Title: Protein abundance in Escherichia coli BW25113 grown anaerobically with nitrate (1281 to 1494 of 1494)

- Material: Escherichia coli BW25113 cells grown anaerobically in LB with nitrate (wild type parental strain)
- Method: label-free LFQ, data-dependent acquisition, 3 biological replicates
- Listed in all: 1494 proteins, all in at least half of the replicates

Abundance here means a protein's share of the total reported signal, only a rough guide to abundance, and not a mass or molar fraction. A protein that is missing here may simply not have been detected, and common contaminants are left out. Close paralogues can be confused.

- lptM (LPS-assembly lipoprotein LptM) | 16 ppm
- yjfP (Esterase YjfP) | 15 ppm
- proXp-y (Multifunctional Ser/Thr-tRNA deacylase ProXp-y) | 15 ppm, found in 2 of 3
- ppsR (Phosphoenolpyruvate synthase regulatory protein) | 15 ppm
- yfiH (Purine nucleoside phosphorylase YfiH) | 15 ppm
- pstB (Phosphate import ATP-binding protein PstB) | 15 ppm, found in 2 of 3
- uxaA (Altronate dehydratase) | 15 ppm
- thiL (Thiamine-monophosphate kinase) | 15 ppm
- ispE (4-diphosphocytidyl-2-C-methyl-D-erythritol kinase) | 15 ppm
- yobA (Protein YobA) | 15 ppm
- aroC (Chorismate synthase) | 15 ppm
- ade (Adenine deaminase) | 15 ppm
- yecJ (Uncharacterized protein YecJ) | 15 ppm, found in 2 of 3
- rlmG (Ribosomal RNA large subunit methyltransferase G) | 15 ppm
- yahJ (Uncharacterized protein YahJ) | 15 ppm
- srlB (PTS system glucitol/sorbitol-specific EIIA component) | 15 ppm
- rlmF (Ribosomal RNA large subunit methyltransferase F) | 15 ppm, found in 2 of 3
- tolA (Tol-Pal system protein TolA) | 15 ppm
- lptD (LPS-assembly protein LptD) | 15 ppm
- lpxC (UDP-3-O-acyl-N-acetylglucosamine deacetylase) | 15 ppm
- serB (Phosphoserine phosphatase) | 14 ppm
- rimJ ([Ribosomal protein uS5]-alanine N-acetyltransferase) | 14 ppm
- ybdK (Putative glutamate--cysteine ligase 2) | 14 ppm
- purD (Phosphoribosylamine--glycine ligase) | 14 ppm
- yhaJ (Probable HTH-type transcriptional regulator YhaJ) | 14 ppm
- yciK (Uncharacterized oxidoreductase YciK) | 14 ppm
- tam (Trans-aconitate 2-methyltransferase) | 14 ppm
- yacL (UPF0231 protein YacL) | 14 ppm
- tatB (Sec-independent protein translocase protein TatB) | 14 ppm
- patZ (Peptidyl-lysine N-acetyltransferase PatZ) | 14 ppm, found in 2 of 3
- ypfH (Esterase YpfH) | 14 ppm
- cueO (Multicopper oxidase CueO) | 14 ppm
- hisH (Imidazole glycerol phosphate synthase subunit HisH) | 14 ppm
- metC (Cystathionine beta-lyase MetC) | 14 ppm
- hisF (Imidazole glycerol phosphate synthase subunit HisF) | 14 ppm
- emrA (Multidrug export protein EmrA) | 13 ppm
- trmL (tRNA (cytidine(34)-2'-O)-methyltransferase) | 13 ppm
- oppB (Oligopeptide transport system permease protein OppB) | 13 ppm
- otsB (Trehalose-6-phosphate phosphatase) | 13 ppm
- asnB (Asparagine synthetase B [glutamine-hydrolyzing]) | 13 ppm
- acs (Acetyl-coenzyme A synthetase) | 13 ppm, found in 2 of 3
- djlA (Co-chaperone protein DjlA) | 13 ppm
- dkgB (Methylglyoxal reductase DkgB) | 13 ppm
- ogt (Methylated-DNA--protein-cysteine methyltransferase) | 13 ppm
- lysA (Diaminopimelate decarboxylase) | 13 ppm, found in 2 of 3
- eutB (Ethanolamine ammonia-lyase large subunit) | 13 ppm
- miaA (tRNA dimethylallyltransferase) | 13 ppm
- hlyE (Hemolysin E, chromosomal) | 13 ppm
- hycE (Formate hydrogenlyase subunit 5) | 13 ppm, found in 2 of 3
- uvrY (Response regulator UvrY) | 13 ppm
- relB (Antitoxin RelB) | 12 ppm
- pspB (Phage shock protein B) | 12 ppm
- ytfB (Cell division protein YtfB) | 12 ppm
- atpB (ATP synthase subunit a) | 12 ppm, found in 2 of 3
- asnC (Regulatory protein AsnC) | 12 ppm
- csiE (Stationary phase-inducible protein CsiE) | 12 ppm, found in 2 of 3
- yhdE (dTTP/UTP pyrophosphatase) | 12 ppm
- ydcL (Uncharacterized lipoprotein YdcL) | 12 ppm, found in 2 of 3
- cysN (Sulfate adenylyltransferase subunit 1) | 12 ppm
- coaA (Pantothenate kinase) | 12 ppm, found in 2 of 3
- cheY (Chemotaxis protein CheY) | 12 ppm
- focA (Formate channel FocA) | 12 ppm, found in 2 of 3
- yjbQ (UPF0047 protein YjbQ) | 12 ppm
- yfcC (Putative basic amino acid antiporter YfcC) | 12 ppm
- yagF (D-xylonate dehydratase YagF) | 12 ppm
- rnk (Regulator of nucleoside diphosphate kinase) | 12 ppm
- yrdA (Protein YrdA) | 12 ppm
- paeA (Polyamine export protein) | 12 ppm, found in 2 of 3
- nudF (ADP-ribose pyrophosphatase) | 12 ppm, found in 2 of 3
- sufE (Cysteine desulfuration protein SufE) | 12 ppm
- sppA (Protease 4) | 12 ppm
- fliG (Flagellar motor switch protein FliG) | 11 ppm
- ypfJ (Uncharacterized protein YpfJ) | 11 ppm
- yeiE (Uncharacterized HTH-type transcriptional regulator YeiE) | 11 ppm
- sapA (Probable ABC transporter periplasmic-binding protein SapA) | 11 ppm
- amiC (N-acetylmuramoyl-L-alanine amidase AmiC) | 11 ppm
- csqR (HTH-type transcriptional repressor CsqR) | 11 ppm, found in 2 of 3
- amiA (N-acetylmuramoyl-L-alanine amidase AmiA) | 11 ppm
- hypD (Hydrogenase maturation factor HypD) | 11 ppm, found in 2 of 3
- apaH (Bis(5'-nucleosyl)-tetraphosphatase [symmetrical]) | 11 ppm
- loiP (Metalloprotease LoiP) | 11 ppm
- sdhD (Succinate dehydrogenase hydrophobic membrane anchor subunit) | 11 ppm
- rlpA (Endolytic peptidoglycan transglycosylase RlpA) | 11 ppm
- rpoS (RNA polymerase sigma factor RpoS) | 11 ppm
- ybgC (Acyl-CoA thioester hydrolase YbgC) | 11 ppm
- ygaP (Thiosulfate sulfurtransferase YgaP) | 11 ppm
- yoaH (UPF0181 protein YoaH) | 11 ppm
- ycjX (Ras-like GTPase YcjX) | 11 ppm
- yjiM (Putative dehydratase subunit YjiM) | 11 ppm
- ompF (Outer membrane porin F) | 11 ppm
- radA (DNA repair protein RadA) | 11 ppm, found in 2 of 3
- yacG (DNA gyrase inhibitor YacG) | 11 ppm, found in 2 of 3
- yqjK (Uncharacterized protein YqjK) | 10 ppm
- yafV (Omega-amidase YafV) | 10 ppm
- greB (Transcription elongation factor GreB) | 10 ppm
- ynfD (Uncharacterized protein YnfD) | 10 ppm, found in 2 of 3
- yccF (Inner membrane protein YccF) | 10 ppm
- fimC (Chaperone protein FimC) | 10 ppm
- fliN (Flagellar motor switch protein FliN) | 10 ppm
- nagK (N-acetyl-D-glucosamine kinase) | 10 ppm
- pcm (Protein-L-isoaspartate O-methyltransferase) | 10 ppm
- yedE (Probable transporter YedE) | 10 ppm
- cecR (HTH-type transcriptional dual regulator CecR) | 9.9 ppm
- mlaF (Intermembrane phospholipid transport system ATP-binding protein MlaF) | 9.9 ppm, found in 2 of 3
- tusE (Sulfurtransferase TusE) | 9.8 ppm
- ispU (Ditrans,polycis-undecaprenyl-diphosphate synthase ((2E,6E)-farnesyl-diphosphate specific)) | 9.8 ppm
- cysJ (Sulfite reductase [NADPH] flavoprotein alpha-component) | 9.7 ppm
- xseA (Exodeoxyribonuclease 7 large subunit) | 9.6 ppm, found in 2 of 3
- lipB (Octanoyltransferase) | 9.6 ppm
- atoC (Regulatory protein AtoC) | 9.4 ppm
- mntR (Transcriptional regulator MntR) | 9.3 ppm
- ybhK (Putative gluconeogenesis factor) | 9.2 ppm
- hsdR (Type I restriction enzyme EcoKI endonuclease subunit) | 9.2 ppm, found in 2 of 3
- rlmH (Ribosomal RNA large subunit methyltransferase H) | 9.2 ppm
- mraY (Phospho-N-acetylmuramoyl-pentapeptide-transferase) | 9.1 ppm, found in 2 of 3
- nlpE (Lipoprotein NlpE) | 8.8 ppm, found in 2 of 3
- idnO (5-keto-D-gluconate 5-reductase) | 8.7 ppm
- dsbG (Thiol:disulfide interchange protein DsbG) | 8.7 ppm
- ubiU (Ubiquinone biosynthesis protein UbiU) | 8.7 ppm, found in 2 of 3
- trmH (tRNA (guanosine(18)-2'-O)-methyltransferase) | 8.7 ppm
- hycI (Hydrogenase 3 maturation protease) | 8.6 ppm
- nadD (Nicotinate-nucleotide adenylyltransferase) | 8.5 ppm
- dgkA (Diacylglycerol kinase) | 8.3 ppm
- yggU (UPF0235 protein YggU) | 8.3 ppm
- truA (tRNA pseudouridine synthase A) | 8.2 ppm, found in 2 of 3
- birA (Bifunctional ligase/repressor BirA) | 8.1 ppm
- garL (5-keto-4-deoxy-D-glucarate aldolase) | 8 ppm
- argO (Arginine exporter protein ArgO) | 7.9 ppm, found in 2 of 3
- csdA (Cysteine desulfurase CsdA) | 7.9 ppm
- rcsD (Phosphotransferase RcsD) | 7.8 ppm
- prkB (Probable phosphoribulokinase) | 7.8 ppm
- ygeY (Uncharacterized protein YgeY) | 7.8 ppm
- ypeA (Acetyltransferase YpeA) | 7.6 ppm, found in 2 of 3
- tesA (Thioesterase 1/protease 1/lysophospholipase L1) | 7.6 ppm, found in 2 of 3
- lolB (Outer-membrane lipoprotein LolB) | 7.5 ppm, found in 2 of 3
- ydiH (Uncharacterized protein YdiH) | 7.5 ppm
- yhaK (Pirin-like protein YhaK) | 7.5 ppm, found in 2 of 3
- ymjA (Uncharacterized protein YmjA) | 7.3 ppm
- yjgM (Uncharacterized N-acetyltransferase YjgM) | 7.3 ppm
- glcG (Protein GlcG) | 7.2 ppm
- exuT (Hexuronate transporter) | 7.2 ppm, found in 2 of 3
- ftsX (Cell division protein FtsX) | 7.1 ppm, found in 2 of 3
- yfeY (Uncharacterized protein YfeY) | 7.1 ppm, found in 2 of 3
- mutM (Formamidopyrimidine-DNA glycosylase) | 7 ppm, found in 2 of 3
- ysgA (Putative carboxymethylenebutenolidase) | 6.9 ppm, found in 2 of 3
- pdhR (Pyruvate dehydrogenase complex repressor) | 6.9 ppm, found in 2 of 3
- ugpB (sn-glycerol-3-phosphate-binding periplasmic protein UgpB) | 6.8 ppm
- codA (Cytosine deaminase) | 6.7 ppm, found in 2 of 3
- ybbO (Uncharacterized oxidoreductase YbbO) | 6.6 ppm
- argE (Acetylornithine deacetylase) | 6.5 ppm
- gntK (Thermoresistant gluconokinase) | 6.5 ppm, found in 2 of 3
- nrdG (Anaerobic ribonucleoside-triphosphate reductase-activating protein) | 6.4 ppm, found in 2 of 3
- lrhA (Probable HTH-type transcriptional regulator LrhA) | 6.4 ppm, found in 2 of 3
- uxuR (Uxu operon transcriptional regulator) | 6.4 ppm, found in 2 of 3
- amyA (Cytoplasmic alpha-amylase) | 6.3 ppm, found in 2 of 3
- iaaA (Isoaspartyl peptidase) | 6.2 ppm, found in 2 of 3
- ybfE (Uncharacterized protein YbfE) | 6.2 ppm
- ycbZ (Putative Lon protease homolog) | 6.2 ppm, found in 2 of 3
- ebgR (HTH-type transcriptional regulator EbgR) | 6.1 ppm, found in 2 of 3
- mlc (DNA-binding transcriptional repressor Mlc) | 6 ppm
- cydD (Glutathione/L-cysteine transport system ATP-binding/permease protein CydD) | 6 ppm
- ulaD (3-keto-L-gulonate-6-phosphate decarboxylase UlaD) | 6 ppm, found in 2 of 3
- dinJ (Antitoxin DinJ) | 5.9 ppm, found in 2 of 3
- nhaB (Na(+)/H(+) antiporter NhaB) | 5.9 ppm, found in 2 of 3
- yciH (Uncharacterized protein YciH) | 5.9 ppm, found in 2 of 3
- rdsA (Ribosomal RNA dihydrouridine synthase) | 5.8 ppm, found in 2 of 3
- hemH (Ferrochelatase) | 5.7 ppm
- dmsD (Tat proofreading chaperone DmsD) | 5.7 ppm, found in 2 of 3
- cysZ (Sulfate transporter CysZ) | 5.7 ppm, found in 2 of 3
- ugpQ (Glycerophosphodiester phosphodiesterase, cytoplasmic) | 5.5 ppm, found in 2 of 3
- rsd (Regulator of sigma D) | 5.5 ppm, found in 2 of 3
- ygeW (Putative carbamoyltransferase YgeW) | 5.5 ppm, found in 2 of 3
- ymgD (Uncharacterized protein YmgD) | 5.4 ppm, found in 2 of 3
- lldD (L-lactate dehydrogenase) | 5.4 ppm
- ratA (Ribosome association toxin RatA) | 5.3 ppm
- gcvR (Glycine cleavage system transcriptional repressor) | 5.3 ppm, found in 2 of 3
- ispD (2-C-methyl-D-erythritol 4-phosphate cytidylyltransferase) | 5.2 ppm, found in 2 of 3
- dcuR (Transcriptional regulatory protein DcuR) | 5 ppm, found in 2 of 3
- yegU (Uncharacterized protein YegU) | 4.9 ppm, found in 2 of 3
- slmA (Nucleoid occlusion factor SlmA) | 4.9 ppm, found in 2 of 3
- marR (Multiple antibiotic resistance protein MarR) | 4.9 ppm, found in 2 of 3
- yigB (5-amino-6-(5-phospho-D-ribitylamino)uracil phosphatase YigB) | 4.8 ppm
- yncE (Uncharacterized protein YncE) | 4.8 ppm
- lpxB (Lipid-A-disaccharide synthase) | 4.7 ppm
- yibF (Uncharacterized GST-like protein YibF) | 4.6 ppm, found in 2 of 3
- cmoM (tRNA 5-carboxymethoxyuridine methyltransferase) | 4.6 ppm, found in 2 of 3
- rbn (Ribonuclease BN) | 4.5 ppm, found in 2 of 3
- mreC (Cell shape-determining protein MreC) | 4.5 ppm, found in 2 of 3
- pxpC (5-oxoprolinase subunit C) | 4.5 ppm, found in 2 of 3
- yigI (Medium/long-chain acyl-CoA thioesterase YigI) | 4.5 ppm, found in 2 of 3
- folK (2-amino-4-hydroxy-6-hydroxymethyldihydropteridine pyrophosphokinase) | 4.4 ppm, found in 2 of 3
- edd (Phosphogluconate dehydratase) | 4.4 ppm, found in 2 of 3
- aldB (Aldehyde dehydrogenase B) | 4.3 ppm, found in 2 of 3
- dnaG (DNA primase) | 4.1 ppm, found in 2 of 3
- slt (Soluble lytic murein transglycosylase) | 4.1 ppm, found in 2 of 3
- gudD (Glucarate dehydratase) | 4 ppm, found in 2 of 3
- mlaE (Intermembrane phospholipid transport system permease protein MlaE) | 4 ppm, found in 2 of 3
- yebE (Inner membrane protein YebE) | 4 ppm, found in 2 of 3
- yedI (Inner membrane protein YedI) | 3.9 ppm, found in 2 of 3
- ygjH (tRNA-binding protein YgjH) | 3.8 ppm, found in 2 of 3
- gcvA (Glycine cleavage system transcriptional activator) | 3.7 ppm, found in 2 of 3
- yjjX (Inosine/xanthosine triphosphatase) | 3.6 ppm, found in 2 of 3
- recR (Recombination protein RecR) | 3.5 ppm, found in 2 of 3
- topB (DNA topoisomerase 3) | 3.5 ppm, found in 2 of 3
- rep (ATP-dependent DNA helicase Rep) | 3.4 ppm, found in 2 of 3
- asmA (Protein AsmA) | 3.4 ppm, found in 2 of 3
- cirA (Colicin I receptor) | 3.1 ppm, found in 2 of 3
- hsdS (Type I restriction enzyme EcoKI specificity subunit) | 3.1 ppm, found in 2 of 3
- yrdD (Uncharacterized protein YrdD) | 3 ppm, found in 2 of 3
- feoA (Fe(2+) transport protein A) | 2.3 ppm, found in 2 of 3
- efeO (Iron uptake system component EfeO) | 2.1 ppm, found in 2 of 3
- feoB (Fe(2+) transporter FeoB) | 1.5 ppm
- entF (Enterobactin synthase component F) | 1.4 ppm, found in 2 of 3
- ygfK (Putative oxidoreductase YgfK) | 1.2 ppm, found in 2 of 3